Title: Caenorhabditis elegans Nucleolar pre-ribosomal-associated protein 1 C-terminal domain-containing protein (CELE_T05H4.10) [O16515]

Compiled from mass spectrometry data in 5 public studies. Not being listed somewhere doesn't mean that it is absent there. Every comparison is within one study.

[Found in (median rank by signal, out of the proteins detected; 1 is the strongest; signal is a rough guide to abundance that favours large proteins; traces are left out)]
- gonad  #1300 of 2500 (1 study)
- whole animal  #2700 of 6000 (1 study)
- young adult  #2700 of 5200 (2 studies, 2100 to 3200)

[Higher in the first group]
- whole adult Caenorhabditis elegans worms fed E. coli HT115; ncl-1 RNAi vs control RNAi at adult day 2: 1.7-fold (n=5)
- whole adult Caenorhabditis elegans worms fed E. coli HT115; ncl-1 RNAi vs control RNAi at adult day 6: 2.3-fold (n=5)
- whole adult Caenorhabditis elegans worms fed E. coli HT115; ncl-1 RNAi vs control RNAi at adult day 12: 3.2-fold (n=5)

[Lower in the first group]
- whole adult Caenorhabditis elegans worms fed E. coli HT115; adult day 12 vs adult day 2, both control RNAi: 1.8-fold (n=5)

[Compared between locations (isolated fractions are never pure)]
- Caenorhabditis elegans; gonad vs intestine, tissue pooled from five worms: 7.5-fold higher (n=4)